Mus musculus Hook3 Protein Hook homolog 3 (entries 1 to 152 of 304)

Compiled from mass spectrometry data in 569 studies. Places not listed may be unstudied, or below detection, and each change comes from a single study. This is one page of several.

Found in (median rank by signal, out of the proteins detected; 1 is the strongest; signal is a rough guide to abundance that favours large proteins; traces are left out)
lineage-negative bone marrow cells | #73 of 4000 (1 study)
calvarial osteoblasts | #180 of 4800 (1 study)
blood myeloid cells | #460 of 6000 (1 study)
diaphragm | #640 of 6100 (1 study)
cortical neurons (Mus musculus with West Nile virus) | #650 of 4800 (1 study)
lung fibroblasts | #800 of 7100 (1 study)
thalamus | #1100 of 8800 (1 study)
skin fibroblasts | #840 of 5400 (1 study)
forebrain | #1000 of 7600 (1 study)
heart left ventricle | #770 of 4200 (5 studies, 650 to 1700)
visceral adipose tissue | #940 of 6300 (2 studies, 890 to 1000)
pericytes | #860 of 5000 (1 study)
aortic arch | #530 of 1900 (2 studies, 340 to 730)
cortical cultures (Mus musculus with Human alphaherpesvirus 1) | #820 of 4100 (1 study)
spinal cord stem cell cultures | #920 of 4900 (1 study)
embryo head | #1100 of 7400 (1 study)
mini-oocytes | #1100 of 6000 (1 study)
subcutaneous adipose tissue | #1100 of 6200 (2 studies, 890 to 1300)
midbrain | #980 of 5100 (1 study)
activated CD4+ T cells | #940 of 4600 (2 studies, 700 to 1200)
glomeruli | #1400 of 9700 (1 study)
cardiac endothelial cells | #660 of 2100 (1 study)
frontal cortex | #1100 of 5400 (2 studies, 1000 to 1100)
liver sinusoidal endothelial cells | #1200 of 6500 (1 study)
B16-F10 cells | #1300 of 7400 (1 study)
cortical astrocytes | #1200 of 6500 (1 study)
olfactory bulb | #1100 of 5200 (2 studies, 980 to 1200)
primary neurons | #1500 of 9200 (1 study)
bone marrow neutrophils | #990 of 4000 (3 studies, 650 to 1900)
dentate gyrus | #1100 of 4700 (1 study)
liver endothelial cells | #1000 of 4100 (1 study)
bEnd.3 cells | #1200 of 5300 (2 studies, 1100 to 1300)
ML-1 cells | #1400 of 7000 (1 study)
lung neutrophils | #1100 of 4000 (2 studies, 980 to 1100)
mast cells | #1400 of 6600 (1 study)
glomerular endothelial cells | #1100 of 4000 (1 study)
cortical cultures | #1200 of 4200 (1 study)
podocytes | #1300 of 5500 (2 studies, 1200 to 1400)
forebrain excitatory neurons | #1200 of 4700 (1 study)
E0771 cells | #1400 of 6000 (1 study)
hippocampal CA pyramidal cell layer | #1100 of 3800 (1 study)
astrocytes | #1500 of 6800 (2 studies, 1400 to 1700)
cortical neurons | #1400 of 5200 (8 studies, middle half 560 to 2000)
synovial fluid cells | #1100 of 3100 (1 study)
dentate gyrus granule cell layer | #1200 of 3700 (1 study)
mesangial cells | #1200 of 3500 (1 study)
ventral tegmental area | #1200 of 3200 (1 study)
peripheral nerve | #1100 of 2900 (1 study)
kidney glomerulus | #1900 of 8800 (1 study)
B16 cells | #1600 of 5600 (1 study)
spinal cord neural stem cells | #1500 of 5400 (1 study)
paw skin | #1800 of 6900 (2 studies, 1200 to 2300)
dorsal root ganglion | #1900 of 7900 (3 studies, 470 to 1900)
neural stem cells | #1700 of 6500 (2 studies, 1300 to 2100)
muscle | #1300 of 3500 (2 studies, 1200 to 1400)
neocortex | #1500 of 5100 (1 study)
peritoneal exudate cells | #1500 of 4700 (1 study)
fibroblasts | #1700 of 6400 (2 studies, 940 to 2500)
NSC-34 cells | #1700 of 6300 (1 study)
tenocytes | #1700 of 6200 (1 study)
macrophages | #1600 of 5500 (2 studies, 1500 to 1700)
hippocampal neurons | #1900 of 7300 (2 studies, 1700 to 2100)
full-grown oocytes | #1400 of 4200 (1 study)
glomerulus | #1600 of 5100 (4 studies, 1400 to 2000)
splenic red pulp macrophages | #1800 of 6400 (1 study)
NIH-3T3 cells | #1600 of 4900 (7 studies, 1200 to 2100)
quadriceps muscle | #1300 of 3100 (3 studies, 870 to 1900)
iKras PDAC cells | #1600 of 5100 (1 study)
brain | #1600 of 5000 (40 studies, middle half 1100 to 2000)
striatum | #1700 of 5700 (7 studies, 1000 to 2700)
embryonic cerebral cortex | #1800 of 6200 (2 studies, 1500 to 2100)
cerebral cortex | #1600 of 4800 (14 studies, middle half 1300 to 1800)
cerebellum | #1600 of 4500 (10 studies, middle half 1300 to 2200)
neural retina | #1800 of 6200 (2 studies, 1800 to 1900)
hepatocytes | #1900 of 6600 (3 studies, 920 to 4400)
prefrontal cortex | #1800 of 5600 (4 studies, 1200 to 2300)
gonadal adipose tissue | #1900 of 6400 (1 study)
aorta | #1500 of 4000 (4 studies, 1300 to 2100)
LM3 cells | #1800 of 5800 (1 study)
epididymal white adipose tissue | #1800 of 5500 (4 studies, 1200 to 2500)
MutuDC cells | #1900 of 6400 (1 study)
hypothalamus | #1900 of 6000 (7 studies, 980 to 3300)
blood basophils | #1500 of 3700 (1 study)
Hoxb8-derived neutrophils | #1500 of 3900 (1 study)
spermatocytes | #2100 of 7000 (1 study)
bone marrow-derived macrophages | #2000 of 6100 (9 studies, middle half 1800 to 2300)
Neuro-2a cells | #2100 of 6900 (3 studies, 2000 to 2700)
subcutaneous white adipose tissue | #2000 of 6100 (3 studies, 1600 to 2900)
cortico-hippocampal neurons | #1600 of 3800 (1 study)
peritoneal mast cells | #1800 of 4700 (1 study)
thoracic aorta | #2300 of 7900 (1 study)
hippocampal graft (Homo sapiens with Mus musculus) | #2300 of 7600 (1 study)
hippocampus | #1800 of 4700 (32 studies, middle half 1300 to 2200)
soleus muscle | #1800 of 4800 (5 studies, 1400 to 2300)
aortic root | #1300 of 2400 (1 study)
rectus femoris muscle | #1400 of 2700 (1 study)
inhibitory forebrain neurons | #1600 of 3800 (1 study)
granulosa cells | #1500 of 3200 (1 study)
naive CD4+ T cells | #1700 of 4200 (2 studies, 1100 to 2300)
pancreatic islets | #2100 of 5900 (5 studies, 1500 to 3500)
blood progenitor cells | #2500 of 8300 (1 study)
renal proximal tubule cells | #1200 of 2000 (1 study)
right atrium | #2000 of 5500 (2 studies, 1700 to 2300)
neuroblastoma tumor | #2500 of 8200 (2 studies, 2400 to 2600)
forepaw | #1600 of 3500 (1 study)
skeletal muscle | #1700 of 3700 (12 studies, middle half 1200 to 1900)
peritoneal macrophages | #2300 of 6800 (1 study)
CLU177 cells | #1800 of 4100 (1 study)
NCU10K cells | #1700 of 3600 (1 study)
left atrium | #2000 of 5300 (2 studies, 1600 to 2400)
heart | #1900 of 4400 (22 studies, middle half 1700 to 2300)
skin | #1400 of 2700 (3 studies, 1400 to 2600)
round spermatids | #2200 of 6100 (2 studies, 130 to 4200)
retina | #1900 of 4500 (9 studies, middle half 1800 to 2100)
colon epithelial cells | #2200 of 6200 (2 studies, 1300 to 3200)
cortex | #1800 of 4200 (1 study)
bone marrow inflammatory monocytes | #2300 of 6700 (1 study)
back skin | #1700 of 3600 (1 study)
gastrocnemius muscle | #1800 of 4100 (3 studies, 1500 to 1900)
embryonic fibroblasts | #2000 of 5000 (25 studies, middle half 1400 to 2400)
cultured hippocampal neurons | #1900 of 4400 (1 study)
lung | #2200 of 5700 (18 studies, middle half 1400 to 2500)
cultured microglia | #2400 of 7000 (1 study)
kidney | #2200 of 5800 (20 studies, middle half 1700 to 2800)
femur | #2300 of 6200 (1 study)
sciatic nerve | #2200 of 5500 (6 studies, 990 to 2500)
lung tumor | #2100 of 5000 (2 studies, 1900 to 2300)
3T3-L1 adipocytes | #1600 of 3000 (1 study)
spleen | #2500 of 7000 (10 studies, middle half 1800 to 3400)
C2C12 cells | #2300 of 6100 (2 studies, 1600 to 3000)
intestinal crypts | #1900 of 4100 (1 study)
MH22a cells | #2400 of 6300 (1 study)
induced regulatory T cells | #1800 of 3800 (1 study)
Hoxb8-derived macrophages | #2100 of 5100 (2 studies, 1900 to 2400)
CT26 cells | #1400 of 2100 (1 study)
hematopoietic progenitor cells | #2400 of 6600 (1 study)
preosteoclasts | #2200 of 5600 (1 study)
spermatogonia | #2300 of 5900 (2 studies, 2200 to 2400)
kidney tubules | #2300 of 6100 (2 studies, 2300 to 2400)
brain endothelial cells | #2000 of 4300 (5 studies, 1300 to 2500)
AML cells | #2200 of 5600 (1 study)
gonadal white adipocytes | #2600 of 7600 (1 study)
MPC3 cells | #1500 of 2500 (1 study)
ovary | #2500 of 6900 (2 studies, 2000 to 3100)
small cell lung cancer cells | #2300 of 5700 (1 study)
mammary xenograft tumor (Homo sapiens with Mus musculus) | #2800 of 8100 (1 study)
bone marrow | #2700 of 7600 (2 studies, 2600 to 2800)
nucleus accumbens | #2300 of 5400 (1 study)
RAW264.7 cells (Mus musculus with Streptococcus suis) | #1600 of 2800 (1 study)
heart infarct border zone | #1700 of 2900 (1 study)
brown adipose tissue | #2100 of 4700 (8 studies, middle half 1400 to 2400)
muscle-tendon junction | #1800 of 3400 (1 study)